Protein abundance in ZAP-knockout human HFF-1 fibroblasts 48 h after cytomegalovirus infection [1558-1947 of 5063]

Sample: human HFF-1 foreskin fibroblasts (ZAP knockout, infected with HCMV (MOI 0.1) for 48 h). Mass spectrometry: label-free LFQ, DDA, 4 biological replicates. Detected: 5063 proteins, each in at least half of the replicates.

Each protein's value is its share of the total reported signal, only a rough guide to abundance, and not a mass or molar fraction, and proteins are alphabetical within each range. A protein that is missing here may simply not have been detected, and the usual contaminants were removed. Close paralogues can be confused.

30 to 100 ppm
• ABCC1, Multidrug resistance-associated protein 1 [P33527]
• ABHD12, Lysophosphatidylserine lipase ABHD12 [Q8N2K0]
• ACADS, Short-chain specific acyl-CoA dehydrogenase, mitochondrial [P16219]
• ACAT2, Acetyl-CoA acetyltransferase, cytosolic [Q9BWD1]
• ACOT1/ACOT2, Acyl-coenzyme A thioesterase 1 [Q86TX2]
• ACOX1, Peroxisomal acyl-coenzyme A oxidase 1 [Q15067]
• ACOX3, Peroxisomal acyl-coenzyme A oxidase 3 [O15254]
• ACSL1, Long-chain-fatty-acid--CoA ligase 1 [P33121]
• ACTL6A, Actin-like protein 6A [O96019]
• ADD1, Alpha-adducin [P35611]
• ADGRE5, Adhesion G protein-coupled receptor E5 [P48960]
• ADSL, Adenylosuccinate lyase [P30566]
• AFAP1, Actin filament-associated protein 1 [Q8N556]
• AHCTF1, Protein ELYS [Q8WYP5]
• AHCYL1, S-adenosylhomocysteine hydrolase-like protein 1 [O43865]
• AIMP2, Aminoacyl tRNA synthase complex-interacting multifunctional protein 2 [Q13155]
• AK1, Adenylate kinase isoenzyme 1 [P00568]
• ALDH4A1, Delta-1-pyrroline-5-carboxylate dehydrogenase, mitochondrial [P30038]
• AMPD2, AMP deaminase 2 [Q01433]
• ANLN, Anillin [Q9NQW6]
• ANP32E, Acidic leucine-rich nuclear phosphoprotein 32 family member E [Q9BTT0]
• APEH, Acylamino-acid-releasing enzyme [P13798]
• ARFIP1, Arfaptin-1 [P53367]
• ARPC5L, Actin-related protein 2/3 complex subunit 5-like protein [Q9BPX5]
• ASNS, Asparagine synthetase [glutamine-hydrolyzing] [P08243]
• ATP5IF1, ATPase inhibitor, mitochondrial [Q9UII2]
• ATP6V1D, V-type proton ATPase subunit D [Q9Y5K8]
• ATP6V1G1, V-type proton ATPase subunit G 1 [O75348]
• ATXN10, Ataxin-10 [Q9UBB4]
• AUP1, Lipid droplet-regulating VLDL assembly factor AUP1 [Q9Y679]
• BAZ1B, Tyrosine-protein kinase BAZ1B [Q9UIG0]
• BCL2L13, Bcl-2-like protein 13 [Q9BXK5]
• BLTP3B, Bridge-like lipid transfer protein family member 3B [A0JNW5]
• BLVRA, Biliverdin reductase A [P53004]
• BNIP1, Vesicle transport protein SEC20 [Q12981]
• BPNT2, Golgi-resident adenosine 3',5'-bisphosphate 3'-phosphatase [Q9NX62]
• BZW2, eIF5-mimic protein 1 [Q9Y6E2]
• CAB39, Calcium-binding protein 39 [Q9Y376]
• CAP2, Adenylyl cyclase-associated protein 2 [P40123]
• CARM1, Histone-arginine methyltransferase CARM1 [Q86X55]
• CAV2, Caveolin-2 [P51636]
• CBR3, Carbonyl reductase [NADPH] 3 [O75828]
• CD47, Leukocyte surface antigen CD47 [Q08722]
• CD9, CD9 antigen [P21926]
• CDC42BPB, Serine/threonine-protein kinase MRCK beta [Q9Y5S2]
• CDK11B, Cyclin-dependent kinase 11B [P21127]
• CEMIP, Cell migration-inducing and hyaluronan-binding protein [Q8WUJ3]
• CHCHD3, MICOS complex subunit MIC19 [Q9NX63]
• CHORDC1, Cysteine and histidine-rich domain-containing protein 1 [Q9UHD1]
• CHTOP, Chromatin target of PRMT1 protein [Q9Y3Y2]
• CIRBP, Cold-inducible RNA-binding protein [Q14011]
• CLPP, ATP-dependent Clp protease proteolytic subunit, mitochondrial [Q16740]
• CNTNAP1, Contactin-associated protein 1 [P78357]
• COG6, Conserved oligomeric Golgi complex subunit 6 [Q9Y2V7]
• COPS8, COP9 signalosome complex subunit 8 [Q99627]
• CPPED1, Serine/threonine-protein phosphatase CPPED1 [Q9BRF8]
• CRAT, Carnitine O-acetyltransferase [P43155]
• CRKL, Crk-like protein [P46109]
• CSNK1A1, Casein kinase I isoform alpha [P48729]
• CSNK2A2, Casein kinase II subunit alpha' [P19784]
• CSTF2, Cleavage stimulation factor subunit 2 [P33240]
• CSTF3, Cleavage stimulation factor subunit 3 [Q12996]
• CTBP2, C-terminal-binding protein 2 [P56545]
• CTSC, Dipeptidyl peptidase 1 [P53634]
• CTSZ, Cathepsin Z [Q9UBR2]
• CUL3, Cullin-3 [Q13618]
• CUL5, Cullin-5 [Q93034]
• DAG1, Dystroglycan 1 [Q14118]
• DAP3, Small ribosomal subunit protein mS29 [P51398]
• DCTN3, Dynactin subunit 3 [O75935]
• DDRGK1, DDRGK domain-containing protein 1 [Q96HY6]
• DDT/DDTL, D-dopachrome decarboxylase [P30046]
• DDX19A/DDX19B, ATP-dependent RNA helicase DDX19A [Q9NUU7]
• DDX27, Probable ATP-dependent RNA helicase DDX27 [Q96GQ7]
• DDX50, ATP-dependent RNA helicase DDX50 [Q9BQ39]
• DDX60, Probable ATP-dependent RNA helicase DDX60 [Q8IY21]
• DHCR24, Delta(24)-sterol reductase [Q15392]
• DHCR7, 7-dehydrocholesterol reductase [Q9UBM7]
• DHRS4, Dehydrogenase/reductase SDR family member 4 [Q9BTZ2]
• DIAPH1, Protein diaphanous homolog 1 [O60610]
• DIS3, Exosome complex exonuclease RRP44 [Q9Y2L1]
• DNAJB12, DnaJ homolog subfamily B member 12 [Q9NXW2]
• DNAJB4, DnaJ homolog subfamily B member 4 [Q9UDY4]
• DNAJC10, DnaJ homolog subfamily C member 10 [Q8IXB1]
• DNAJC7, DnaJ homolog subfamily C member 7 [Q99615]
• DNMBP, Dynamin-binding protein [Q6XZF7]
• DOCK5, Dedicator of cytokinesis protein 5 [Q9H7D0]
• DRG1, Developmentally-regulated GTP-binding protein 1 [Q9Y295]
• DTX3L, E3 ubiquitin-protein ligase DTX3L [Q8TDB6]
• DUT, Deoxyuridine 5'-triphosphate nucleotidohydrolase, mitochondrial [P33316]
• EBNA1BP2, Probable rRNA-processing protein EBP2 [Q99848]
• ECI1, Enoyl-CoA delta isomerase 1, mitochondrial [P42126]
• ECI2, Enoyl-CoA delta isomerase 2 [O75521]
• EDF1, Endothelial differentiation-related factor 1 [O60869]
• EFHD2, EF-hand domain-containing protein D2 [Q96C19]
• EFL1, Elongation factor-like GTPase 1 [Q7Z2Z2]
• EIF4G3, Eukaryotic translation initiation factor 4 gamma 3 [O43432]
• ELAC2, Zinc phosphodiesterase ELAC protein 2 [Q9BQ52]
• ENAH, Protein enabled homolog [Q8N8S7]
• EPN1, Epsin-1 [Q9Y6I3]
• EPS15, Epidermal growth factor receptor substrate 15 [P42566]
• ERBIN, Erbin [Q96RT1]
• ERC1, ELKS/Rab6-interacting/CAST family member 1 [Q8IUD2]
• ERGIC3, Endoplasmic reticulum-Golgi intermediate compartment protein 3 [Q9Y282]
• ERLEC1, Endoplasmic reticulum lectin 1 [Q96DZ1]
• EXOC2, Exocyst complex component 2 [Q96KP1]
• EXOC4, Exocyst complex component 4 [Q96A65]
• EXOC7, Exocyst complex component 7 [Q9UPT5]
• EXOSC10, Exosome complex component 10 [Q01780]
• FAHD1, Oxaloacetate tautomerase FAHD1, mitochondrial [Q6P587]
• FAM3C, Protein FAM3C [Q92520]
• FAM98A, Protein FAM98A [Q8NCA5]
• FAM98B, Protein FAM98B [Q52LJ0]
• FAT1, Protocadherin Fat 1 [Q14517]
• FECH, Ferrochelatase, mitochondrial [P22830]
• FKBP15, FK506-binding protein 15 [Q5T1M5]
• FKBP7, Peptidyl-prolyl cis-trans isomerase FKBP7 [Q9Y680]
• FMC1/LUC7L2, Protein FMC1 homolog [Q96HJ9]
• FTSJ3, pre-rRNA 2'-O-ribose RNA methyltransferase FTSJ3 [Q8IY81]
• FXR2, RNA-binding protein FXR2 [P51116]
• GIGYF2, GRB10-interacting GYF protein 2 [Q6Y7W6]
• GLOD4, Glyoxalase domain-containing protein 4 [Q9HC38]
• GMPPA, Mannose-1-phosphate guanylyltransferase regulatory subunit alpha [Q96IJ6]
• GMPPB, Mannose-1-phosphate guanylyltransferase catalytic subunit beta [Q9Y5P6]
• GNA13, Guanine nucleotide-binding protein subunit alpha-13 [Q14344]
• GNB1, Guanine nucleotide-binding protein G(I)/G(S)/G(T) subunit beta-1 [P62873]
• GNL3, Guanine nucleotide-binding protein-like 3 [Q9BVP2]
• GNPDA1, Glucosamine-6-phosphate deaminase 1 [P46926]
• GOLGA2, Golgin subfamily A member 2 [Q08379]
• GOLIM4, Golgi integral membrane protein 4 [O00461]
• GOLT1B, Vesicle transport protein GOT1B [Q9Y3E0]
• GPX1, Glutathione peroxidase 1 [P07203]
• GRB2, Growth factor receptor-bound protein 2 [P62993]
• GSS, Glutathione synthetase [P48637]
• H1-10, Histone H1.10 [Q92522]
• HBS1L, HBS1-like protein [Q9Y450]
• HEBP1, Heme-binding protein 1 [Q9NRV9]
• HELZ2, 3'-5' exoribonuclease HELZ2 [Q9BYK8]
• HINT2, Adenosine 5'-monophosphoramidase HINT2 [Q9BX68]
• HMOX1, Heme oxygenase 1 [P09601]
• HNRNPH2, Heterogeneous nuclear ribonucleoprotein H2 [P55795]
• HNRNPLL, Heterogeneous nuclear ribonucleoprotein L-like [Q8WVV9]
• HSBP1, Heat shock factor-binding protein 1 [O75506]
• HSDL2, Hydroxysteroid dehydrogenase-like protein 2 [Q6YN16]
• HTATSF1, 17S U2 SnRNP complex component HTATSF1 [O43719]
• IDE, Insulin-degrading enzyme [P14735]
• IFIT5, Interferon-induced protein with tetratricopeptide repeats 5 [Q13325]
• IGFBP7, Insulin-like growth factor-binding protein 7 [Q16270]
• INA, Alpha-internexin [Q16352]
• IPO4, Importin-4 [Q8TEX9]
• IQGAP3, Ras GTPase-activating-like protein IQGAP3 [Q86VI3]
• ISG20, Interferon-stimulated gene 20 kDa protein [Q96AZ6]
• ITPA, Inosine triphosphate pyrophosphatase [Q9BY32]
• ITPR3, Inositol 1,4,5-trisphosphate-gated calcium channel ITPR3 [Q14573]
• IWS1, Protein IWS1 homolog [Q96ST2]
• JPT1, Jupiter microtubule associated homolog 1 [Q9UK76]
• KGD4, Alpha-ketoglutarate dehydrogenase component 4 [P82909]
• KPNA6, Importin subunit alpha-7 [O60684]
• KRAS, GTPase KRas [P01116]
• KRR1, KRR1 small subunit processome component homolog [Q13601]
• LACTB, Serine beta-lactamase-like protein LACTB, mitochondrial [P83111]
• LAMB2, Laminin subunit beta-2 [P55268]
• LAMTOR5, Ragulator complex protein LAMTOR5 [O43504]
• LOXL2, Lysyl oxidase homolog 2 [Q9Y4K0]
• LRRFIP2, Leucine-rich repeat flightless-interacting protein 2 [Q9Y608]
• LSM3, U6 snRNA-associated Sm-like protein LSm3 [P62310]
• LSM4, U6 snRNA-associated Sm-like protein LSm4 [Q9Y4Z0]
• LSM6, U6 snRNA-associated Sm-like protein LSm6 [P62312]
• LSS, Lanosterol synthase [P48449]
• M6PR, Cation-dependent mannose-6-phosphate receptor [P20645]
• MAGED2, Melanoma-associated antigen D2 [Q9UNF1]
• MAGT1, Dolichyl-diphosphooligosaccharide--protein glycosyltransferase subunit MAGT1 [Q9H0U3]
• MAP1S, Microtubule-associated protein 1S [Q66K74]
• MAP2K1, Dual specificity mitogen-activated protein kinase kinase 1 [Q02750]
• MAT2B, Methionine adenosyltransferase 2 subunit beta [Q9NZL9]
• MEAK7, MTOR-associated protein MEAK7 [Q6P9B6]
• METAP1, Methionine aminopeptidase 1 [P53582]
• METAP2, Methionine aminopeptidase 2 [P50579]
• MFGE8, Lactadherin [Q08431]
• MFSD10, Major facilitator superfamily domain-containing protein 10 [Q14728]
• MGAT1, Alpha-1,3-mannosyl-glycoprotein 2-beta-N-acetylglucosaminyltransferase [P26572]
• MGLL, Monoglyceride lipase [Q99685]
• MGST1, Microsomal glutathione S-transferase 1 [P10620]
• MIA3, Transport and Golgi organization protein 1 homolog [Q5JRA6]
• MMS19, MMS19 nucleotide excision repair protein homolog [Q96T76]
• MON2, Protein MON2 homolog [Q7Z3U7]
• MOV10, Helicase MOV-10 [Q9HCE1]
• MOXD1, DBH-like monooxygenase protein 1 [Q6UVY6]
• MPDU1, Mannose-P-dolichol utilization defect 1 protein [O75352]
• MRE11, Double-strand break repair protein MRE11 [P49959]
• MRPL15, Large ribosomal subunit protein uL15m [Q9P015]
• MRPL37, Large ribosomal subunit protein mL37 [Q9BZE1]
• MRPL39, Large ribosomal subunit protein mL39 [Q9NYK5]
• MRPL4, Large ribosomal subunit protein uL4m [Q9BYD3]
• MRPS27, Small ribosomal subunit protein mS27 [Q92552]
• MRPS7, Small ribosomal subunit protein uS7m [Q9Y2R9]
• MSH2, DNA mismatch repair protein Msh2 [P43246]
• MSH6, DNA mismatch repair protein Msh6 [P52701]
• MTHFD2, Bifunctional methylenetetrahydrofolate dehydrogenase/cyclohydrolase, mitochondrial [P13995]
• MTOR, Serine/threonine-protein kinase mTOR [P42345]
• MTX2, Metaxin-2 [O75431]
• MXRA5, Matrix-remodeling-associated protein 5 [Q9NR99]
• MYO9B, Unconventional myosin-IXb [Q13459]
• NAA10, N-alpha-acetyltransferase 10 [P41227]
• NAA50, N-alpha-acetyltransferase 50 [Q9GZZ1]
• NAGLU, Alpha-N-acetylglucosaminidase [P54802]
• NAPG, Gamma-soluble NSF attachment protein [Q99747]
• NAXE, NAD(P)H-hydrate epimerase [Q8NCW5]
• NBAS, NBAS subunit of NRZ tethering complex [A2RRP1]
• NCAPD2, Condensin complex subunit 1 [Q15021]
• NCBP1, Nuclear cap-binding protein subunit 1 [Q09161]
• NCOR1, Nuclear receptor corepressor 1 [O75376]
• NDUFA10, NADH dehydrogenase [ubiquinone] 1 alpha subcomplex subunit 10, mitochondrial [O95299]
• NDUFA12, NADH dehydrogenase [ubiquinone] 1 alpha subcomplex subunit 12 [Q9UI09]
• NDUFA6, NADH dehydrogenase [ubiquinone] 1 alpha subcomplex subunit 6 [P56556]
• NDUFA7, NADH dehydrogenase [ubiquinone] 1 alpha subcomplex subunit 7 [O95182]
• NDUFAF2, NADH dehydrogenase [ubiquinone] 1 alpha subcomplex assembly factor 2 [Q8N183]
• NDUFB4, NADH dehydrogenase [ubiquinone] 1 beta subcomplex subunit 4 [O95168]
• NDUFB9, NADH dehydrogenase [ubiquinone] 1 beta subcomplex subunit 9 [Q9Y6M9]
• NDUFV1, NADH dehydrogenase [ubiquinone] flavoprotein 1, mitochondrial [P49821]
• NDUFV2, NADH dehydrogenase [ubiquinone] flavoprotein 2, mitochondrial [P19404]
• NEU1, Sialidase-1 [Q99519]
• NFKB2, Nuclear factor NF-kappa-B p100 subunit [Q00653]
• NIBAN1, Protein Niban 1 [Q9BZQ8]
• NMI, N-myc-interactor [Q13287]
• NOC2L, Nucleolar complex protein 2 homolog [Q9Y3T9]
• NOC3L, Nucleolar complex protein 3 homolog [Q8WTT2]
• NOC4L, Nucleolar complex protein 4 homolog [Q9BVI4]
• NOL6, Nucleolar protein 6 [Q9H6R4]
• NOL9, Polynucleotide 5'-hydroxyl-kinase NOL9 [Q5SY16]
• NPTN, Neuroplastin [Q9Y639]
• NRP1, Neuropilin-1 [O14786]
• NUP107, Nuclear pore complex protein Nup107 [P57740]
• NUP153, Nuclear pore complex protein Nup153 [P49790]
• NUP160, Nuclear pore complex protein Nup160 [Q12769]
• NUP188, Nucleoporin NUP188 [Q5SRE5]
• NUP54, Nucleoporin p54 [Q7Z3B4]
• NUP62, Nuclear pore glycoprotein p62 [P37198]
• OGT, UDP-N-acetylglucosamine--peptide N-acetylglucosaminyltransferase 110 kDa subunit [O15294]
• OPTN, Optineurin [Q96CV9]
• OSBP, Oxysterol-binding protein 1 [P22059]
• P3H4, Endoplasmic reticulum protein SC65 [Q92791]
• PABPN1, Polyadenylate-binding protein 2 [Q86U42]
• PAFAH1B2, Platelet-activating factor acetylhydrolase IB subunit alpha2 [P68402]
• PARP9, Protein mono-ADP-ribosyltransferase PARP9 [Q8IXQ6]
• PBXIP1, Pre-B-cell leukemia transcription factor-interacting protein 1 [Q96AQ6]
• PDAP1, 28 kDa heat- and acid-stable phosphoprotein [Q13442]
• PDCD10, Programmed cell death protein 10 [Q9BUL8]
• PDCD6, Programmed cell death protein 6 [O75340]
• PDXDC1, Pyridoxal-dependent decarboxylase domain-containing protein 1 [Q6P996]
• PES1, Pescadillo homolog [O00541]
• PFAS, Phosphoribosylformylglycinamidine synthase [O15067]
• PFDN1, Prefoldin subunit 1 [O60925]
• PFDN5, Prefoldin subunit 5 [Q99471]
• PI4K2A, Phosphatidylinositol 4-kinase type 2-alpha [Q9BTU6]
• PIGT, GPI-anchor transamidase component PIGT [Q969N2]
• PITPNB, Phosphatidylinositol transfer protein beta isoform [P48739]
• PKD2, Polycystin-2 [Q13563]
• PLCB3, 1-phosphatidylinositol 4,5-bisphosphate phosphodiesterase beta-3 [Q01970]
• PLXNA1, Plexin-A1 [Q9UIW2]
• POLDIP2, Polymerase delta-interacting protein 2 [Q9Y2S7]
• POLDIP3, Polymerase delta-interacting protein 3 [Q9BY77]
• POP1, Ribonucleases P/MRP protein subunit POP1 [Q99575]
• PPIC, Peptidyl-prolyl cis-trans isomerase C [P45877]
• PPME1, Protein phosphatase methylesterase 1 [Q9Y570]
• PPP1R10, Serine/threonine-protein phosphatase 1 regulatory subunit 10 [Q96QC0]
• PPP3CA, Protein phosphatase 3 catalytic subunit alpha [Q08209]
• PPP5C, Serine/threonine-protein phosphatase 5 [P53041]
• PRAF2, PRA1 family protein 2 [O60831]
• PRKAG1, 5'-AMP-activated protein kinase subunit gamma-1 [P54619]
• PRPF3, U4/U6 small nuclear ribonucleoprotein Prp3 [O43395]
• PRPF4, U4/U6 small nuclear ribonucleoprotein Prp4 [O43172]
• PRRC1, Protein PRRC1 [Q96M27]
• PSIP1, PC4 and SFRS1-interacting protein [O75475]
• PSMB10, Proteasome subunit beta type-10 [P40306]
• PSMB9, Proteasome subunit beta type-9 [P28065]
• PTCD3, Small ribosomal subunit protein mS39 [Q96EY7]
• PTRH2, Peptidyl-tRNA hydrolase 2, mitochondrial [Q9Y3E5]
• PUM3, Pumilio homolog 3 [Q15397]
• PYGL, Glycogen phosphorylase, liver form [P06737]
• RAB11FIP5, Rab11 family-interacting protein 5 [Q9BXF6]
• RAB34, Ras-related protein Rab-34 [Q9BZG1]
• RAB3D, Ras-related protein Rab-3D [O95716]
• RAB3GAP1, Rab3 GTPase-activating protein catalytic subunit [Q15042]
• RACGAP1, Rac GTPase-activating protein 1 [Q9H0H5]
• RB1, Retinoblastoma-associated protein [P06400]
• RBM3, RNA-binding protein 3 [P98179]
• RBM8A, RNA-binding protein 8A [Q9Y5S9]
• RBMS2, RNA-binding motif, single-stranded-interacting protein 2 [Q15434]
• RFTN1, Raftlin [Q14699]
• RHOA, Transforming protein RhoA [P61586]
• RMDN1, Regulator of microtubule dynamics protein 1 [Q96DB5]
• RNPS1, RNA-binding protein with serine-rich domain 1 [Q15287]
• RPL37A, Large ribosomal subunit protein eL43 [P61513]
• RRAGC/RRAGD, Ras-related GTP-binding protein C [Q9HB90]
• SART1, U4/U6.U5 tri-snRNP-associated protein 1 [O43290]
• SART3, Spliceosome associated factor 3, U4/U6 recycling protein [Q15020]
• SCPEP1, Retinoid-inducible serine carboxypeptidase [Q9HB40]
• SCRIB, Protein scribble homolog [Q14160]
• SCRN1, Secernin-1 [Q12765]
• SCYL1, N-terminal kinase-like protein [Q96KG9]
• SEC61G, Protein transport protein Sec61 subunit gamma [P60059]
• SEC62, Translocation protein SEC62 [Q99442]
• SEL1L, Protein sel-1 homolog 1 [Q9UBV2]
• SEPTIN3, Neuronal-specific septin-3 [Q9UH03]
• SERPINB2, Plasminogen activator inhibitor 2 [P05120]
• SF3A2, Splicing factor 3A subunit 2 [Q15428]
• SGPL1, Sphingosine-1-phosphate lyase 1 [O95470]
• SKIC2, Superkiller complex protein 2 [Q15477]
• SLC25A12, Electrogenic aspartate/glutamate antiporter SLC25A12, mitochondrial [O75746]
• SLC25A22, Mitochondrial glutamate carrier 1 [Q9H936]
• SLC30A7, Zinc transporter 7 [Q8NEW0]
• SLTM, SAFB-like transcription modulator [Q9NWH9]
• SNRPE, Small nuclear ribonucleoprotein E [P62304]
• SNRPG/SNRPGP15, Small nuclear ribonucleoprotein G [P62308]
• SNW1, SNW domain-containing protein 1 [Q13573]
• SNX18, Sorting nexin-18 [Q96RF0]
• SNX9, Sorting nexin-9 [Q9Y5X1]
• SOAT1, Sterol O-acyltransferase 1 [P35610]
• SPART, Spartin [Q8N0X7]
• SPCS1, Signal peptidase complex subunit 1 [Q9Y6A9]
• SRCAP, Helicase SRCAP [Q6ZRS2]
• SRI, Sorcin [P30626]
• SRRM1, Serine/arginine repetitive matrix protein 1 [Q8IYB3]
• SRSF10, Serine/arginine-rich splicing factor 10 [O75494]
• SRSF11, Serine/arginine-rich splicing factor 11 [Q05519]
• SSR3, Translocon-associated protein subunit gamma [Q9UNL2]
• STAM, Signal transducing adapter molecule 1 [Q92783]
• STAM2, Signal transducing adapter molecule 2 [O75886]
• STRN3, Striatin-3 [Q13033]
• STX4, Syntaxin-4 [Q12846]
• STX7, Syntaxin-7 [O15400]
• STXBP3, Syntaxin-binding protein 3 [O00186]
• SUMF2, Inactive C-alpha-formylglycine-generating enzyme 2 [Q8NBJ7]
• SUN1, SUN domain-containing protein 1 [O94901]
• SWAP70, Switch-associated protein 70 [Q9UH65]
• SYMPK, Symplekin [Q92797]
• SYNE3, Nesprin-3 [Q6ZMZ3]
• TBRG4, FAST kinase domain-containing protein 4 [Q969Z0]
• TCEA1, Transcription elongation factor A protein 1 [P23193]
• TCERG1, Transcription elongation regulator 1 [O14776]
• TDRD7, Tudor domain-containing protein 7 [Q8NHU6]
• TEX10, Testis-expressed protein 10 [Q9NXF1]
• TFG, Protein TFG [Q92734]
• TGFB1I1, Transforming growth factor beta-1-induced transcript 1 protein [O43294]
• TIAL1, Nucleolysin TIAR [Q01085]
• TIMM50, Mitochondrial import inner membrane translocase subunit TIM50 [Q3ZCQ8]
• TJP2, Tight junction protein 2 [Q9UDY2]
• TLN2, Talin-2 [Q9Y4G6]
• TMCO1, Calcium load-activated calcium channel [Q9UM00]
• TMED4, Transmembrane emp24 domain-containing protein 4 [Q7Z7H5]
• TMED5, Transmembrane emp24 domain-containing protein 5 [Q9Y3A6]
• TNS3, Tensin-3 [Q68CZ2]
• TOMM34, Mitochondrial import receptor subunit TOM34 [Q15785]
• TOR1B, Torsin-1B [O14657]
• TOR4A, Torsin-4A [Q9NXH8]
• TRIM21, E3 ubiquitin-protein ligase TRIM21 [P19474]
• TRIO, Triple functional domain protein [O75962]
• TRIP11, Thyroid receptor-interacting protein 11 [Q15643]
• TRIP6, Thyroid receptor-interacting protein 6 [Q15654]
• TRPV2, Transient receptor potential cation channel subfamily V member 2 [Q9Y5S1]
• TSFM, Elongation factor Ts, mitochondrial [P43897]
• TST, Thiosulfate sulfurtransferase [Q16762]
• TTLL12, Tubulin--tyrosine ligase-like protein 12 [Q14166]
• TUBG1/TUBG2, Tubulin gamma-1 chain [P23258]
• TXNDC17, Thioredoxin domain-containing protein 17 [Q9BRA2]
• TYMP, Thymidine phosphorylase [P19971]
• UBA7, Ubiquitin-like modifier-activating enzyme 7 [P41226]
• UBE2M, NEDD8-conjugating enzyme Ubc12 [P61081]
• UBTF, Nucleolar transcription factor 1 [P17480]
• UBXN7, UBX domain-containing protein 7 [O94888]
• UCHL3, Ubiquitin carboxyl-terminal hydrolase isozyme L3 [P15374]
• UFM1, Ubiquitin-fold modifier 1 [P61960]
• UFSP2, Ufm1-specific protease 2 [Q9NUQ7]
• UHRF1, E3 ubiquitin-protein ligase UHRF1 [Q96T88]
• UROD, Uroporphyrinogen decarboxylase [P06132]
• USP10, Ubiquitin carboxyl-terminal hydrolase 10 [Q14694]
• VASN, Vasorin [Q6EMK4]
• VPS45, Vacuolar protein sorting-associated protein 45 [Q9NRW7]
• VPS4B, Vacuolar protein sorting-associated protein 4B [O75351]
• WASHC2A, WASH complex subunit 2A [Q641Q2]
• WDFY1, WD repeat and FYVE domain-containing protein 1 [Q8IWB7]
• WDR18, WD repeat-containing protein 18 [Q9BV38]
• WDR43, WD repeat-containing protein 43 [Q15061]
• XPNPEP1, Xaa-Pro aminopeptidase 1 [Q9NQW7]
• YKT6, Synaptobrevin homolog YKT6 [O15498]
• ZC3H14, Zinc finger CCCH domain-containing protein 14 [Q6PJT7]
• ZFR, Zinc finger RNA-binding protein [Q96KR1]
• ZNF207, BUB3-interacting and GLEBS motif-containing protein ZNF207 [O43670]
• ZW10, Centromere/kinetochore protein zw10 homolog [O43264]